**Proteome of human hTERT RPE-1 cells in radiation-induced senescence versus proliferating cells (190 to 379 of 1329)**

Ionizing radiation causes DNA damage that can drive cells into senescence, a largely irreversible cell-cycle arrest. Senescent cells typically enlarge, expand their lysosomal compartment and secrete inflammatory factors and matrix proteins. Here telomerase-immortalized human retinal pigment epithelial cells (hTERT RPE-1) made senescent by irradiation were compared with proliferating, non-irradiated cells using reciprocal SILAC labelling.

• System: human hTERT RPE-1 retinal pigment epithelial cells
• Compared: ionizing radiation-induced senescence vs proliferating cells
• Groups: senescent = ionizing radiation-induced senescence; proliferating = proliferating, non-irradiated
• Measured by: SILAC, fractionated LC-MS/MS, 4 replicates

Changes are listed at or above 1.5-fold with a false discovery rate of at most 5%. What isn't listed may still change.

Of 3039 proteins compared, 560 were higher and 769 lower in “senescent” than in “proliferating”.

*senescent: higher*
• PIP4K2C Phosphatidylinositol 5-phosphate 4-kinase type-2 gamma: 2.8×, 2/2 agree, q=0.02
• MAPRE3 Microtubule-associated protein RP/EB family member 3: 2.8×, 4/4 agree, q=0.0002
• FUCA2 Plasma alpha-L-fucosidase: 2.7×, 3/3 agree, q=0.0001
• TMED3 Transmembrane emp24 domain-containing protein 3: 2.7×, 2/2 agree, q=0.002
• NEXN Nexilin: 2.7×, 4/4 agree, q=4e-05
• NT5C2 Cytosolic purine 5'-nucleotidase: 2.7×, 4/4 agree, q=6e-05
• CNN2 Calponin-2: 2.7×, 3/3 agree, q=0.0001
• P3H2 Prolyl 3-hydroxylase 2: 2.6×, 2/2 agree, q=0.005
• THBS1 Thrombospondin-1: 2.6×, 4/4 agree, q=0.0002
• PIEZO1 Piezo-type mechanosensitive ion channel component 1: 2.6×, 3/3 agree, q=0.0003
• ACP2 Lysosomal acid phosphatase: 2.6×, 4/4 agree, q=0.0003
• HEXA Beta-hexosaminidase subunit alpha: 2.6×, 4/4 agree, q=7e-05
• CLIC4 Chloride intracellular channel protein 4: 2.6×, 4/4 agree, q=5e-05
• ALDH1B1 Aldehyde dehydrogenase X, mitochondrial: 2.6×, 4/4 agree, q=7e-05
• ACAA1 3-ketoacyl-CoA thiolase, peroxisomal: 2.6×, 2/2 agree, q=0.0006
• HEATR5A HEAT repeat-containing protein 5A: 2.6×, 2/2 agree, q=0.003
• FKBP7 Peptidyl-prolyl cis-trans isomerase FKBP7: 2.6×, 3/3 agree, q=0.0003
• PYGL Glycogen phosphorylase, liver form: 2.6×, 4/4 agree, q=0.0001
• DYSF Dysferlin: 2.6×, 4/4 agree, q=6e-05
• FAP Prolyl endopeptidase FAP: 2.6×, 4/4 agree, q=8e-05
• GSTM3 Glutathione S-transferase Mu 3: 2.6×, 4/4 agree, q=9e-05
• NAGLU Alpha-N-acetylglucosaminidase: 2.6×, 4/4 agree, q=0.0009
• PEX11B Peroxisomal membrane protein 11B: 2.5×, 3/3 agree, q=0.001
• FLOT2 Flotillin-2: 2.5×, 3/3 agree, q=0.0003
• P4HA2 Prolyl 4-hydroxylase subunit alpha-2: 2.5×, 4/4 agree, q=6e-05
• PALM2AKAP2 PALM2-AKAP2 fusion protein: 2.5×, 4/4 agree, q=6e-05
• PAPSS2 Bifunctional 3'-phosphoadenosine 5'-phosphosulfate synthase 2: 2.5×, 4/4 agree, q=8e-05
• GGPS1 Geranylgeranyl pyrophosphate synthase: 2.5×, 2/2 agree, q=0.004
• TGFB2 Transforming growth factor beta-2 proprotein: 2.5×, 3/3 agree, q=0.0001
• TOM1L2 TOM1-like protein 2: 2.5×, 3/3 agree, q=0.0005
• PCBD1 Pterin-4-alpha-carbinolamine dehydratase: 2.5×, 2/2 agree, q=0.002
• EVI5 Ecotropic viral integration site 5 protein homolog: 2.4×, 4/4 agree, q=0.0001
• ANXA4 Annexin A4: 2.4×, 4/4 agree, q=7e-05
• GFUS GDP-L-fucose synthase: 2.4×, 4/4 agree, q=7e-05
• EIF4A2 Eukaryotic initiation factor 4A-II: 2.4×, 4/4 agree, q=0.0001
• AMPD2 AMP deaminase 2: 2.4×, 3/3 agree, q=0.0002
• WFS1 Wolframin: 2.4×, 3/3 agree, q=0.0001
• SPR Sepiapterin reductase: 2.4×, 4/4 agree, q=0.0001
• UCHL1 Ubiquitin carboxyl-terminal hydrolase isozyme L1: 2.4×, 4/4 agree, q=7e-05
• CNN3 Calponin-3: 2.4×, 4/4 agree, q=5e-05
• GDE1 Glycerophosphodiester phosphodiesterase 1: 2.4×, 3/3 agree, q=0.0001
• AKR1A1 Aldo-keto reductase family 1 member A1: 2.4×, 4/4 agree, q=7e-05
• CTSZ Cathepsin Z: 2.4×, 2/2 agree, q=0.002
• RFTN1 Raftlin: 2.4×, 4/4 agree, q=0.0001
• DYNLT3 Dynein light chain Tctex-type 3: 2.4×, 3/3 agree, q=0.003
• SEC22B Vesicle-trafficking protein SEC22b: 2.4×, 4/4 agree, q=5e-05
• GYS1 Glycogen [starch] synthase, muscle: 2.4×, 4/4 agree, q=7e-05
• ANXA3 Annexin A3: 2.4×, 4/4 agree, q=0.0001
• APOBEC3C DNA dC->dU-editing enzyme APOBEC-3C: 2.4×, 2/2 agree, q=0.0008
• CAVIN1 Caveolae-associated protein 1: 2.4×, 4/4 agree, q=6e-05
• PDLIM1 PDZ and LIM domain protein 1: 2.3×, 4/4 agree, q=5e-05
• LOXL2 Lysyl oxidase homolog 2: 2.3×, 4/4 agree, q=0.0005
• CSRP1 Cysteine and glycine-rich protein 1: 2.3×, 4/4 agree, q=9e-05
• SERPINE1 Plasminogen activator inhibitor 1: 2.3×, 4/4 agree, q=8e-05
• EEA1 Early endosome antigen 1: 2.3×, 4/4 agree, q=6e-05
• ME1 NADP-dependent malic enzyme: 2.3×, 4/4 agree, q=7e-05
• ANO10 Anoctamin-10: 2.3×, 2/2 agree, q=0.003
• PML Protein PML: 2.3×, 4/4 agree, q=6e-05
• ITM2B Integral membrane protein 2B: 2.3×, 3/3 agree, q=0.0006
• VCL Vinculin: 2.3×, 4/4 agree, q=6e-05
• FADS3 Fatty acid desaturase 3: 2.3×, 4/4 agree, q=9e-05
• DGKA Diacylglycerol kinase alpha: 2.3×, 4/4 agree, q=6e-05
• ACSF2 Medium-chain acyl-CoA ligase ACSF2, mitochondrial: 2.3×, 4/4 agree, q=7e-05
• PGRMC2 Membrane-associated progesterone receptor component 2: 2.3×, 4/4 agree, q=0.0005
• AGL Glycogen debranching enzyme: 2.3×, 4/4 agree, q=0.0008
• LIMA1 LIM domain and actin-binding protein 1: 2.2×, 4/4 agree, q=8e-05
• HSPB1 Heat shock protein beta-1: 2.2×, 4/4 agree, q=7e-05
• TPM1 Tropomyosin alpha-1 chain: 2.2×, 4/4 agree, q=0.0002
• PDLIM4 PDZ and LIM domain protein 4: 2.2×, 4/4 agree, q=7e-05
• GBP1 Guanylate-binding protein 1: 2.2×, 4/4 agree, q=0.0001
• MYLK Myosin light chain kinase, smooth muscle: 2.2×, 4/4 agree, q=7e-05
• PON2 Serum paraoxonase/arylesterase 2: 2.2×, 4/4 agree, q=0.0001
• NSF Vesicle-fusing ATPase: 2.2×, 4/4 agree, q=6e-05
• DHCR7 7-dehydrocholesterol reductase: 2.2×, 3/3 agree, q=0.0003
• HEXB Beta-hexosaminidase subunit beta: 2.2×, 4/4 agree, q=0.0001
• PSAP Prosaposin: 2.2×, 4/4 agree, q=0.0002
• UCHL3 Ubiquitin carboxyl-terminal hydrolase isozyme L3: 2.2×, 4/4 agree, q=7e-05
• TGM2 Protein-glutamine gamma-glutamyltransferase 2: 2.2×, 4/4 agree, q=8e-05
• TUBA4A Tubulin alpha-4A chain: 2.2×, 2/2 agree, q=0.001
• ITGAV Integrin alpha-V: 2.2×, 4/4 agree, q=7e-05
• FHL1 Four and a half LIM domains protein 1: 2.2×, 3/3 agree, q=0.0007
• RAB11FIP5 Rab11 family-interacting protein 5: 2.2×, 4/4 agree, q=8e-05
• CAV2 Caveolin-2: 2.2×, 3/3 agree, q=0.0003
• AK1 Adenylate kinase isoenzyme 1: 2.2×, 4/4 agree, q=0.002
• MVP Major vault protein: 2.2×, 4/4 agree, q=0.0001
• GFPT1 Glutamine--fructose-6-phosphate aminotransferase [isomerizing] 1: 2.2×, 4/4 agree, q=7e-05
• WDR37 WD repeat-containing protein 37: 2.2×, 3/3 agree, q=0.0002
• LIMCH1 LIM and calponin homology domains-containing protein 1: 2.2×, 4/4 agree, q=0.0001
• ATOX1 Copper transport protein ATOX1: 2.1×, 3/3 agree, q=0.0002
• SIL1 Nucleotide exchange factor SIL1: 2.1×, 3/3 agree, q=0.0005
• HAGH Hydroxyacylglutathione hydrolase, mitochondrial: 2.1×, 2/2 agree, q=0.0009
• CCN2 CCN family member 2: 2.1×, 4/4 agree, q=0.0001
• PTPN1 Tyrosine-protein phosphatase non-receptor type 1: 2.1×, 4/4 agree, q=7e-05
• CTSD Cathepsin D: 2.1×, 4/4 agree, q=7e-05
• CDC42BPB Serine/threonine-protein kinase MRCK beta: 2.1×, 4/4 agree, q=0.0001

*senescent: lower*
• DDX5 Probable ATP-dependent RNA helicase DDX5: 3.7×, 4/4 agree, q=5e-05
• AXL Tyrosine-protein kinase receptor UFO: 3.7×, 2/2 agree, q=0.0006
• POLD1 DNA polymerase delta catalytic subunit: 3.6×, 2/2 agree, q=0.0009
• EXOSC8 Exosome complex component RRP43: 3.6×, 2/2 agree, q=0.002
• ASH2L Set1/Ash2 histone methyltransferase complex subunit ASH2: 3.5×, 3/3 agree, q=0.0003
• AQR RNA helicase aquarius: 3.5×, 3/3 agree, q=0.0002
• SLC1A5 Neutral amino acid transporter B(0): 3.5×, 4/4 agree, q=6e-05
• PARP1 Poly [ADP-ribose] polymerase 1: 3.5×, 4/4 agree, q=9e-05
• NR2F2/NR2F1 COUP transcription factor 2: 3.5×, 2/2 agree, q=0.001
• DDX47 Probable ATP-dependent RNA helicase DDX47: 3.5×, 3/3 agree, q=0.0001
• SMCHD1 Structural maintenance of chromosomes flexible hinge domain-containing protein 1: 3.4×, 4/4 agree, q=0.001
• JUN Transcription factor Jun: 3.4×, 2/2 agree, q=0.0008
• RPA1 Replication protein A 70 kDa DNA-binding subunit: 3.4×, 4/4 agree, q=6e-05
• CRNKL1 Crooked neck-like protein 1: 3.4×, 2/2 agree, q=0.004
• ILKAP Integrin-linked kinase-associated serine/threonine phosphatase 2C: 3.4×, 4/4 agree, q=5e-05
• HDAC2 Histone deacetylase 2: 3.4×, 2/2 agree, q=0.001
• NOLC1 Nucleolar and coiled-body phosphoprotein 1: 3.4×, 4/4 agree, q=5e-05
• RBBP7 Histone-binding protein RBBP7: 3.3×, 4/4 agree, q=9e-05
• CEP97 Centrosomal protein of 97 kDa: 3.3×, 2/2 agree, q=0.003
• DTYMK Thymidylate kinase: 3.3×, 4/4 agree, q=7e-05
• SIN3A Paired amphipathic helix protein Sin3a: 3.3×, 4/4 agree, q=0.0001
• NELFE Negative elongation factor E: 3.2×, 4/4 agree, q=5e-05
• RB1 Retinoblastoma-associated protein: 3.2×, 4/4 agree, q=0.0002
• SPC25 Kinetochore protein Spc25: 3.2×, 3/3 agree, q=0.02
• ADNP Activity-dependent neuroprotector homeobox protein: 3.2×, 2/2 agree, q=0.0007
• KANK2 KN motif and ankyrin repeat domain-containing protein 2: 3.2×, 4/4 agree, q=7e-05
• CBX3 Chromobox protein homolog 3: 3.2×, 4/4 agree, q=6e-05
• MPHOSPH6 M-phase phosphoprotein 6: 3.2×, 3/3 agree, q=0.0006
• XRCC6 X-ray repair cross-complementing protein 6: 3.2×, 4/4 agree, q=6e-05
• POLDIP3 Polymerase delta-interacting protein 3: 3.2×, 4/4 agree, q=7e-05
• WAPL Wings apart-like protein homolog: 3.2×, 3/3 agree, q=0.0004
• ITGA6 Integrin alpha-6: 3.2×, 4/4 agree, q=7e-05
• CAMK4 Calcium/calmodulin-dependent protein kinase type IV: 3.1×, 2/2 agree, q=0.001
• PPM1G Protein phosphatase 1G: 3.1×, 4/4 agree, q=7e-05
• CHD4 Chromodomain-helicase-DNA-binding protein 4: 3.1×, 4/4 agree, q=9e-05
• COA7 Cytochrome c oxidase assembly factor 7: 3.1×, 3/3 agree, q=0.001
• LYAR Cell growth-regulating nucleolar protein: 3.1×, 4/4 agree, q=0.0006
• TSR1 Pre-rRNA-processing protein TSR1 homolog: 3.1×, 4/4 agree, q=0.0001
• DARS2 Aspartate--tRNA ligase, mitochondrial: 3.1×, 2/2 agree, q=0.0008
• DPF2 Zinc finger protein ubi-d4: 3.1×, 2/2 agree, q=0.0008
• SMARCC1 SWI/SNF complex subunit SMARCC1: 3.1×, 4/4 agree, q=0.0001
• AAAS Aladin: 3.1×, 3/3 agree, q=0.0002
• IRF2BP2 Interferon regulatory factor 2-binding protein 2: 3.1×, 2/2 agree, q=0.0009
• XRCC5 X-ray repair cross-complementing protein 5: 3×, 4/4 agree, q=6e-05
• XPO5 Exportin-5: 3×, 4/4 agree, q=7e-05
• NUP50 Nuclear pore complex protein Nup50: 3×, 3/3 agree, q=0.0002
• TELO2 Telomere length regulation protein TEL2 homolog: 3×, 3/3 agree, q=0.0009
• FUS RNA-binding protein FUS: 3×, 4/4 agree, q=0.0009
• GMPS GMP synthase [glutamine-hydrolyzing]: 3×, 4/4 agree, q=6e-05
• ELAC2 Zinc phosphodiesterase ELAC protein 2: 3×, 4/4 agree, q=0.0001
• SMARCA5 SWI/SNF-related matrix-associated actin-dependent regulator of chromatin subfamily A member 5: 3×, 4/4 agree, q=7e-05
• MTREX Exosome RNA helicase MTR4: 3×, 4/4 agree, q=7e-05
• TRIR Telomerase RNA component interacting RNase: 2.9×, 4/4 agree, q=0.0003
• EXOSC10 Exosome complex component 10: 2.9×, 4/4 agree, q=7e-05
• EGFR Epidermal growth factor receptor: 2.9×, 4/4 agree, q=7e-05
• EXOSC7 Exosome complex component RRP42: 2.9×, 3/3 agree, q=0.0003
• MTA2 Metastasis-associated protein MTA2: 2.9×, 4/4 agree, q=0.0001
• KDM1A Lysine-specific histone demethylase 1A: 2.9×, 2/2 agree, q=0.001
• DIAPH3 Protein diaphanous homolog 3: 2.9×, 2/2 agree, q=0.001
• RPA2 Replication protein A 32 kDa subunit: 2.9×, 2/2 agree, q=0.001
• PHGDH D-3-phosphoglycerate dehydrogenase: 2.9×, 4/4 agree, q=9e-05
• BUB3 Mitotic checkpoint protein BUB3: 2.8×, 4/4 agree, q=6e-05
• CACYBP Calcyclin-binding protein: 2.8×, 3/3 agree, q=0.0002
• DHPS Deoxyhypusine synthase: 2.8×, 2/2 agree, q=0.002
• FAM50A Protein FAM50A: 2.8×, 3/3 agree, q=0.0003
• HNRNPF Heterogeneous nuclear ribonucleoprotein F: 2.8×, 4/4 agree, q=7e-05
• DNTTIP2 Deoxynucleotidyltransferase terminal-interacting protein 2: 2.8×, 4/4 agree, q=0.0003
• HNRNPAB Heterogeneous nuclear ribonucleoprotein A/B: 2.8×, 4/4 agree, q=0.01
• NFIC Nuclear factor 1 C-type: 2.8×, 4/4 agree, q=7e-05
• NUP37 Nucleoporin Nup37: 2.8×, 2/2 agree, q=0.008
• RNF20 E3 ubiquitin-protein ligase BRE1A: 2.8×, 3/3 agree, q=0.0002
• SMAD4 Mothers against decapentaplegic homolog 4: 2.8×, 2/2 agree, q=0.002
• SNW1 SNW domain-containing protein 1: 2.8×, 4/4 agree, q=9e-05
• EXOSC5 Exosome complex component RRP46: 2.8×, 3/3 agree, q=0.0004
• ASNS Asparagine synthetase [glutamine-hydrolyzing]: 2.8×, 4/4 agree, q=7e-05
• PLAUR Urokinase plasminogen activator surface receptor: 2.8×, 3/3 agree, q=0.0005
• WDR36 WD repeat-containing protein 36: 2.8×, 4/4 agree, q=0.0001
• DCTPP1 dCTP pyrophosphatase 1: 2.8×, 3/3 agree, q=0.001
• CD2BP2 CD2 antigen cytoplasmic tail-binding protein 2: 2.7×, 2/2 agree, q=0.003
• BCCIP BRCA2 and CDKN1A-interacting protein: 2.7×, 4/4 agree, q=7e-05
• DCPS m7GpppX diphosphatase: 2.7×, 4/4 agree, q=0.0001
• ANP32E Acidic leucine-rich nuclear phosphoprotein 32 family member E: 2.7×, 4/4 agree, q=0.0001
• NUP58 Nucleoporin p58/p45: 2.7×, 2/2 agree, q=0.01
• GATAD2B Transcriptional repressor p66-beta: 2.7×, 3/3 agree, q=0.0004
• CDC123 Translation initiation factor eIF2 assembly protein: 2.7×, 4/4 agree, q=0.0002
• RPS6KA4 Ribosomal protein S6 kinase alpha-4: 2.7×, 4/4 agree, q=0.0001
• WBP11 WW domain-binding protein 11: 2.7×, 2/2 agree, q=0.0009
• GNL2 Nucleolar GTP-binding protein 2: 2.7×, 3/3 agree, q=0.004
• EPHB2 Ephrin type-B receptor 2: 2.7×, 2/2 agree, q=0.001
• DDX18 ATP-dependent RNA helicase DDX18: 2.7×, 4/4 agree, q=0.0004
• HNRNPH1 Heterogeneous nuclear ribonucleoprotein H: 2.7×, 4/4 agree, q=0.0001
• APOBEC3B DNA dC->dU-editing enzyme APOBEC-3B: 2.7×, 2/2 agree, q=0.007
• HNRNPDL Heterogeneous nuclear ribonucleoprotein D-like: 2.7×, 3/3 agree, q=0.0002
• WDR74 WD repeat-containing protein 74: 2.7×, 3/3 agree, q=0.0003
• DIDO1 Death-inducer obliterator 1: 2.7×, 2/2 agree, q=0.004